**Probable GntR-family regulator (Putative secreted protein) (SCO0357) in Streptomyces coelicolor**

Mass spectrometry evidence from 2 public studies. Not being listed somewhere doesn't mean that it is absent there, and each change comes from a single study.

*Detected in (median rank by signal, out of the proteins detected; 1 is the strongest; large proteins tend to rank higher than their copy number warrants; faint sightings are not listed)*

* cultured cells: no. 1400 of 2100 (2 studies)

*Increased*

* strain 2H1I vs wild type, in Streptomyces coelicolor colonies grown on SFM agar: 1.8× (n=3)

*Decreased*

* strain 9H1A vs wild type, in Streptomyces coelicolor colonies grown on SFM agar: 2× (n=3)